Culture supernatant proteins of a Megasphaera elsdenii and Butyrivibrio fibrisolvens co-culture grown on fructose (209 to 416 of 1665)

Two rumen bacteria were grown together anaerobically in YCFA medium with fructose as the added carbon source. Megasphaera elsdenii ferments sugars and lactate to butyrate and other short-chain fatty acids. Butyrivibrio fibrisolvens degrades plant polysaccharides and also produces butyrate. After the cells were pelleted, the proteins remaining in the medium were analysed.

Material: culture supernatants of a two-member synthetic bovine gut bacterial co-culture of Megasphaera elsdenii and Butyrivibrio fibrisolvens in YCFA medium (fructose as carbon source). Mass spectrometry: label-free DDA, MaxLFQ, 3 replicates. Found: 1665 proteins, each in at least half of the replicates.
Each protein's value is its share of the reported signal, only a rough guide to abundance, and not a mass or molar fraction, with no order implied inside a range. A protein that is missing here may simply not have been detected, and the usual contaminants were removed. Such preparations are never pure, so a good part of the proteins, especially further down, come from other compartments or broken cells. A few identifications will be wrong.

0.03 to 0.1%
Gene or accession	Protein	Organism
AVO73480.1	translational GTPase TypA	Megasphaera elsdenii
AVO73495.1	hydrogenase	Megasphaera elsdenii
AVO73682.1	glutamine-hydrolyzing GMP synthase	Megasphaera elsdenii
AVO73761.1	beta-ketoacyl-[acyl-carrier-protein] synthase II	Megasphaera elsdenii
AVO73765.1	[acyl-carrier-protein] S-malonyltransferase	Megasphaera elsdenii
AVO73819.1	BREX-3 system P-loop-containing protein BrxF	Megasphaera elsdenii
AVO73821.1	lysine--tRNA ligase	Megasphaera elsdenii
AVO73965.1	3-deoxy-7-phosphoheptulonate synthase	Megasphaera elsdenii
AVO74007.1	lactate utilization protein	Megasphaera elsdenii
AVO74061.1	methionine--tRNA ligase	Megasphaera elsdenii
AVO74074.1	50S ribosomal protein L7/L12	Megasphaera elsdenii
AVO74144.1	flagellar motor protein MotB	Megasphaera elsdenii
AVO74156.1	NAD-dependent isocitrate dehydrogenase	Megasphaera elsdenii
AVO74226.1	beta-Ala-His dipeptidase	Megasphaera elsdenii
AVO74287.1	pyruvate kinase	Megasphaera elsdenii
AVO74295.1	FAD/NAD(P)-binding oxidoreductase	Megasphaera elsdenii
AVO74300.1	lactate utilization protein C	Megasphaera elsdenii
AVO74301.1	(Fe-S)-binding protein	Megasphaera elsdenii
AVO74387.1	elongation factor Tu	Megasphaera elsdenii
AVO74485.1	orotate phosphoribosyltransferase	Megasphaera elsdenii
AVO74488.1	aspartate carbamoyltransferase catalytic subunit	Megasphaera elsdenii
AVO74490.1	carbamoyl-phosphate synthase small subunit	Megasphaera elsdenii
AVO74526.1	phosphoglucosamine mutase	Megasphaera elsdenii
AVO74825.1	tryptophan--tRNA ligase	Megasphaera elsdenii
AVO74836.1	S-layer homology domain-containing protein	Megasphaera elsdenii
AVO74874.1	diaminopimelate decarboxylase	Megasphaera elsdenii
AVO74960.1	Fe-S cluster assembly protein SufB	Megasphaera elsdenii
AVO74961.1	SufD family Fe-S cluster assembly protein	Megasphaera elsdenii
AVO74962.1	SufS family cysteine desulfurase	Megasphaera elsdenii
AVO74966.1	leucine--tRNA ligase	Megasphaera elsdenii
AVO75057.1	histidine--tRNA ligase	Megasphaera elsdenii
AVO75058.1	aspartate--tRNA ligase	Megasphaera elsdenii
AVO75182.1	alpha-D-glucose phosphate-specific phosphoglucomutase	Megasphaera elsdenii
AVO75184.1	PFL family protein	Megasphaera elsdenii
AVO75186.1	UDP-N-acetylglucosamine 2-epimerase (non-hydrolyzing)	Megasphaera elsdenii
AVO75197.1	glycine--tRNA ligase subunit alpha	Megasphaera elsdenii
AVO75198.1	glycine--tRNA ligase subunit beta	Megasphaera elsdenii
AVO75218.1	6-phosphofructokinase	Megasphaera elsdenii
AVO75253.1	formate--tetrahydrofolate ligase	Megasphaera elsdenii
AVO75292.1	proline--tRNA ligase	Megasphaera elsdenii
AVO75334.1	6,7-dimethyl-8-ribityllumazine synthase	Megasphaera elsdenii
AVO75348.1	adenosylhomocysteinase	Megasphaera elsdenii
AVO75437.1	IMP cyclohydrolase	Megasphaera elsdenii
AVO75479.1	threonine synthase	Megasphaera elsdenii
AVO75485.1	glutamine--tRNA ligase/YqeY domain fusion protein	Megasphaera elsdenii
AVO75487.1	Asp-tRNA(Asn)/Glu-tRNA(Gln) amidotransferase subunit GatB	Megasphaera elsdenii
AVO75488.1	Asp-tRNA(Asn)/Glu-tRNA(Gln) amidotransferase subunit GatA	Megasphaera elsdenii
SHH02238.1	aspartate-semialdehyde dehydrogenase	Butyrivibrio fibrisolvens
SHH02919.1	dihydroxy-acid dehydratase	Butyrivibrio fibrisolvens
SHH03040.1	preprotein translocase subunit YajC	Butyrivibrio fibrisolvens
SHH03206.1	6-phosphogluconolactonase	Butyrivibrio fibrisolvens
SHH03631.1	glutamate synthase (NADPH/NADH) small chain	Butyrivibrio fibrisolvens
SHH03747.1	Formate-tetrahydrofolate ligase	Butyrivibrio fibrisolvens
SHH03825.1	hypothetical protein SAMN02745229_00059	Butyrivibrio fibrisolvens
SHH03942.1	glucose-1-phosphate adenylyltransferase	Butyrivibrio fibrisolvens
SHH03981.1	glucose-1-phosphate adenylyltransferase	Butyrivibrio fibrisolvens
SHH11616.1	Nucleoside-diphosphate-sugar epimerase	Butyrivibrio fibrisolvens
SHH12083.1	Leucyl aminopeptidase (aminopeptidase T)	Butyrivibrio fibrisolvens
SHH12371.1	ABC-type glycerol-3-phosphate transport system, substrate-binding protein	Butyrivibrio fibrisolvens
SHH12726.1	oligopeptide transport system ATP-binding protein	Butyrivibrio fibrisolvens
SHH13802.1	glycerol-3-phosphate dehydrogenase	Butyrivibrio fibrisolvens
SHH40870.1	recombination protein RecA	Butyrivibrio fibrisolvens
SHH41036.1	ribonucrease Y	Butyrivibrio fibrisolvens
SHH41388.1	hypothetical protein SAMN02745229_00381	Butyrivibrio fibrisolvens
SHH41921.1	hypothetical protein SAMN02745229_00397	Butyrivibrio fibrisolvens
SHH42051.1	zinc-ribbon domain-containing protein	Butyrivibrio fibrisolvens
SHH42085.1	zinc-ribbon domain-containing protein	Butyrivibrio fibrisolvens
SHH42804.1	hypothetical protein SAMN02745229_00422	Butyrivibrio fibrisolvens
SHH43070.1	NAD+ synthase	Butyrivibrio fibrisolvens
SHH44155.1	Radical SAM superfamily enzyme, MoaA/NifB/PqqE/SkfB family	Butyrivibrio fibrisolvens
SHH45800.1	ABC-type glycerol-3-phosphate transport system, substrate-binding protein	Butyrivibrio fibrisolvens
SHH46515.1	lactaldehyde reductase	Butyrivibrio fibrisolvens
SHH47120.1	large conductance mechanosensitive channel	Butyrivibrio fibrisolvens
SHH47466.1	phosphate acetyltransferase	Butyrivibrio fibrisolvens
SHH47508.1	acetate kinase	Butyrivibrio fibrisolvens
SHH52740.1	phosphocarrier protein	Butyrivibrio fibrisolvens
SHH52783.1	phosphotransferase system, enzyme I, PtsI	Butyrivibrio fibrisolvens
SHH53941.1	peptide/nickel transport system substrate-binding protein	Butyrivibrio fibrisolvens
SHH54030.1	cell division protein FtsZ	Butyrivibrio fibrisolvens
SHH55110.1	PmbA protein	Butyrivibrio fibrisolvens
SHH66539.1	gluconate 5-dehydrogenase	Butyrivibrio fibrisolvens
SHH66770.1	multiple sugar transport system substrate-binding protein	Butyrivibrio fibrisolvens
SHH66942.1	saccharopine dehydrogenase (NAD+, L-lysine forming)	Butyrivibrio fibrisolvens
SHH69128.1	putative multiple sugar transport system ATP-binding protein	Butyrivibrio fibrisolvens
SHH69564.1	multiple sugar transport system substrate-binding protein	Butyrivibrio fibrisolvens
SHH70477.1	Sugar (pentulose or hexulose) kinase	Butyrivibrio fibrisolvens
SHH82284.1	two-component system, chemotaxis family, response regulator CheV	Butyrivibrio fibrisolvens
SHH83862.1	ATPase components of ABC transporters with duplicated ATPase domains	Butyrivibrio fibrisolvens
SHH85117.1	putative aldouronate transport system substrate-binding protein	Butyrivibrio fibrisolvens
SHH85794.1	beta-glucosidase	Butyrivibrio fibrisolvens
SHH87629.1	TldD protein	Butyrivibrio fibrisolvens
SHH87810.1	tyrosyl-tRNA synthetase	Butyrivibrio fibrisolvens
SHH88385.1	ABC-2 type transport system ATP-binding protein	Butyrivibrio fibrisolvens
SHH88488.1	glutamyl-tRNA synthetase	Butyrivibrio fibrisolvens
SHH94227.1	tryptophanyl-tRNA synthetase	Butyrivibrio fibrisolvens
SHH94261.1	TIGR00255 family protein	Butyrivibrio fibrisolvens
SHI03632.1	UDP-N-acetylglucosamine 4-epimerase	Butyrivibrio fibrisolvens
SHI03706.1	UDP-N-acetyl-D-galactosamine dehydrogenase	Butyrivibrio fibrisolvens
SHI04327.1	glucose-1-phosphate adenylyltransferase	Butyrivibrio fibrisolvens
SHI04428.1	ribose-phosphate pyrophosphokinase	Butyrivibrio fibrisolvens
SHI04668.1	large subunit ribosomal protein L9	Butyrivibrio fibrisolvens
SHI05024.1	single-strand DNA-binding protein	Butyrivibrio fibrisolvens
SHI11301.1	adenylosuccinate lyase	Butyrivibrio fibrisolvens
SHI11530.1	translation initiation factor IF-3	Butyrivibrio fibrisolvens
SHI11545.1	large subunit ribosomal protein L35	Butyrivibrio fibrisolvens
SHI11792.1	RNA polymerase primary sigma factor	Butyrivibrio fibrisolvens
SHI11929.1	histidyl-tRNA synthetase	Butyrivibrio fibrisolvens
SHI12701.1	phosphoglucomutase	Butyrivibrio fibrisolvens
SHI12899.1	ech hydrogenase subunit E	Butyrivibrio fibrisolvens
SHI13843.1	hypothetical protein SAMN02745229_01651	Butyrivibrio fibrisolvens
SHI15226.1	septum site-determining protein MinD	Butyrivibrio fibrisolvens
SHI15347.1	purine-binding chemotaxis protein CheW	Butyrivibrio fibrisolvens
SHI15366.1	two-component system, chemotaxis family, response regulator CheB	Butyrivibrio fibrisolvens
SHI15931.1	adenine phosphoribosyltransferase	Butyrivibrio fibrisolvens
SHI15958.1	chaperonin GroES	Butyrivibrio fibrisolvens
SHI17362.1	flagellin	Butyrivibrio fibrisolvens
SHI17688.1	alpha-galactosidase	Butyrivibrio fibrisolvens
SHI18329.1	protein of unknown function	Butyrivibrio fibrisolvens
SHI18379.1	simple sugar transport system substrate-binding protein	Butyrivibrio fibrisolvens
SHI18534.1	Uncharacterized protein, pyridoxamine 5'-phosphate oxidase (PNPOx-like) family	Butyrivibrio fibrisolvens
SHI18877.1	hypothetical protein SAMN02745229_01983	Butyrivibrio fibrisolvens
SHI20048.1	branched-chain amino acid transport system substrate-binding protein	Butyrivibrio fibrisolvens
SHI20082.1	DNA-binding transcriptional regulator, XRE-family HTH domain	Butyrivibrio fibrisolvens
SHI20366.1	GDP-L-fucose synthase	Butyrivibrio fibrisolvens
SHI20371.1	GDPmannose 4,6-dehydratase	Butyrivibrio fibrisolvens
SHI20474.1	rod shape-determining protein MreB	Butyrivibrio fibrisolvens
SHI20535.1	carbohydrate diacid regulator	Butyrivibrio fibrisolvens
SHI20792.1	molecular chaperone GrpE	Butyrivibrio fibrisolvens
SHI21763.1	enolase	Butyrivibrio fibrisolvens
SHI22822.1	ketol-acid reductoisomerase	Butyrivibrio fibrisolvens
SHI22864.1	branched-chain amino acid aminotransferase	Butyrivibrio fibrisolvens
SHI23093.1	hypothetical protein SAMN02745229_02239	Butyrivibrio fibrisolvens
SHI23211.1	histidinol dehydrogenase	Butyrivibrio fibrisolvens
SHI24101.1	alanyl-tRNA synthetase	Butyrivibrio fibrisolvens
SHI24166.1	DNA-binding regulatory protein, YebC/PmpR family	Butyrivibrio fibrisolvens
SHI24225.1	redox-sensing transcriptional repressor	Butyrivibrio fibrisolvens
SHI25225.1	arginyl-tRNA synthetase	Butyrivibrio fibrisolvens
SHI25345.1	cysteinyl-tRNA synthetase	Butyrivibrio fibrisolvens
SHI25997.1	Uncharacterized protein family (UPF0051)	Butyrivibrio fibrisolvens
SHI26040.1	PH domain-containing protein	Butyrivibrio fibrisolvens
SHI26080.1	S-ribosylhomocysteine lyase /quorum-sensing autoinducer 2 (AI-2) synthesis protein LuxS	Butyrivibrio fibrisolvens
SHI26124.1	DNA-binding response regulator, OmpR family, contains REC and winged-helix (wHTH) domain	Butyrivibrio fibrisolvens
SHI26885.1	peptide chain release factor 2	Butyrivibrio fibrisolvens
SHI26907.1	preprotein translocase subunit SecE	Butyrivibrio fibrisolvens
SHI26957.1	DNA-directed RNA polymerase subunit beta'	Butyrivibrio fibrisolvens
SHI27021.1	small subunit ribosomal protein S19	Butyrivibrio fibrisolvens
SHI27042.1	large subunit ribosomal protein L29	Butyrivibrio fibrisolvens
SHI27119.1	Adenylate kinase	Butyrivibrio fibrisolvens
SHI27793.1	aspartate-ammonia ligase	Butyrivibrio fibrisolvens
SHI28500.1	flagellar assembly factor FliW	Butyrivibrio fibrisolvens
SHI28575.1	pyruvate formate lyase activating enzyme	Butyrivibrio fibrisolvens
SHI28609.1	protein of unknown function	Butyrivibrio fibrisolvens
SHI28613.1	xylulokinase	Butyrivibrio fibrisolvens
SHI28617.1	Phosphomannomutase	Butyrivibrio fibrisolvens
SHI28932.1	transcription elongation factor GreA	Butyrivibrio fibrisolvens
SHI28945.1	lysyl-tRNA synthetase, class 2	Butyrivibrio fibrisolvens
SHI29284.1	prolyl-tRNA synthetase	Butyrivibrio fibrisolvens
SHI29420.1	hypoxanthine phosphoribosyltransferase	Butyrivibrio fibrisolvens
SHI29492.1	raffinose/stachyose/melibiose transport system substrate-binding protein	Butyrivibrio fibrisolvens
SHI29888.1	hypothetical protein SAMN02745229_02857	Butyrivibrio fibrisolvens
SHI29943.1	asparaginyl-tRNA synthetase	Butyrivibrio fibrisolvens
SHI29994.1	GMP synthase (glutamine-hydrolysing)	Butyrivibrio fibrisolvens
SHI35976.1	carbamate kinase	Butyrivibrio fibrisolvens
SHI43357.1	Isoleucyl-tRNA synthetase	Butyrivibrio fibrisolvens
SHI43912.1	dihydroorotate dehydrogenase (NAD+) catalytic subunit	Butyrivibrio fibrisolvens
SHI46071.1	cysteine synthase A	Butyrivibrio fibrisolvens
SHI46203.1	D-methionine transport system substrate-binding protein	Butyrivibrio fibrisolvens
SHI46329.1	orotidine-5'-phosphate decarboxylase	Butyrivibrio fibrisolvens
SHI46531.1	phosphoribosylformylglycinamidine cyclo-ligase	Butyrivibrio fibrisolvens
SHI46619.1	phosphoribosylamine--glycine ligase	Butyrivibrio fibrisolvens
SHI47148.1	putative hydrolase of the HAD superfamily	Butyrivibrio fibrisolvens
SHI48475.1	leucyl-tRNA synthetase	Butyrivibrio fibrisolvens
SHI49208.1	3-hydroxyacyl-[acyl-carrier-protein] dehydratase	Butyrivibrio fibrisolvens
SHI49305.1	3-oxoacyl-[acyl-carrier-protein] reductase	Butyrivibrio fibrisolvens
SHI49404.1	enoyl-[acyl-carrier protein] reductase II	Butyrivibrio fibrisolvens
SHI49446.1	3-oxoacyl-[acyl-carrier-protein] synthase-3	Butyrivibrio fibrisolvens
SHI51948.1	Hpr(Ser) kinase/phosphatase	Butyrivibrio fibrisolvens
SHI51999.1	glucokinase	Butyrivibrio fibrisolvens
SHI53182.1	aspartyl-tRNA synthetase	Butyrivibrio fibrisolvens
SHI53514.1	F-type H+-transporting ATPase subunit alpha	Butyrivibrio fibrisolvens
SHI56425.1	YidC/Oxa1 family membrane protein insertase	Butyrivibrio fibrisolvens
SHI58573.1	4-hydroxy-3-methylbut-2-en-1-yl diphosphate synthase	Butyrivibrio fibrisolvens
SHI59675.1	geranylgeranyl diphosphate synthase, type II	Butyrivibrio fibrisolvens
SHI63044.1	EDD domain protein, DegV family	Butyrivibrio fibrisolvens
SHI70019.1	ABC transporter	Butyrivibrio fibrisolvens
SHI72756.1	SseB protein N-terminal domain-containing protein	Butyrivibrio fibrisolvens
SHI73211.1	2-C-methyl-D-erythritol 4-phosphate cytidylyltransferase	Butyrivibrio fibrisolvens
SHI76523.1	hypothetical protein SAMN02745229_03595	Butyrivibrio fibrisolvens
SHI77902.1	F-type H+-transporting ATPase subunit beta	Butyrivibrio fibrisolvens
SHI77997.1	F-type H+-transporting ATPase subunit b	Butyrivibrio fibrisolvens
SHI80385.1	hypothetical protein SAMN02745229_03658	Butyrivibrio fibrisolvens
SHI82196.1	ribose transport system substrate-binding protein	Butyrivibrio fibrisolvens
SHI84711.1	electron transport complex protein RnfC	Butyrivibrio fibrisolvens
SHI85344.1	Xaa-Pro aminopeptidase	Butyrivibrio fibrisolvens
SHI86308.1	putative endopeptidase	Butyrivibrio fibrisolvens
SHI88704.1	UDP-glucose 4-epimerase	Butyrivibrio fibrisolvens
SHI90496.1	DNA-binding response regulator, OmpR family, contains REC and winged-helix (wHTH) domain	Butyrivibrio fibrisolvens
SHI92308.1	homoserine dehydrogenase	Butyrivibrio fibrisolvens
SHI92359.1	aspartate kinase	Butyrivibrio fibrisolvens
SHI92452.1	hypothetical protein SAMN02745229_03847	Butyrivibrio fibrisolvens
SHI92596.1	hypothetical protein SAMN02745229_03850	Butyrivibrio fibrisolvens
SHI93598.1	hypothetical protein SAMN02745229_03861	Butyrivibrio fibrisolvens
SHJ03122.1	purine-nucleoside phosphorylase	Butyrivibrio fibrisolvens
SHJ03756.1	dTDP-4-dehydrorhamnose 3,5-epimerase	Butyrivibrio fibrisolvens
SHJ05383.1	SCP-2 sterol transfer family protein	Butyrivibrio fibrisolvens
SHJ08253.1	acetyl-CoA C-acetyltransferase	Butyrivibrio fibrisolvens
SHJ10246.1	glutamine synthetase	Butyrivibrio fibrisolvens
WP_013063977.1	formate C-acetyltransferase	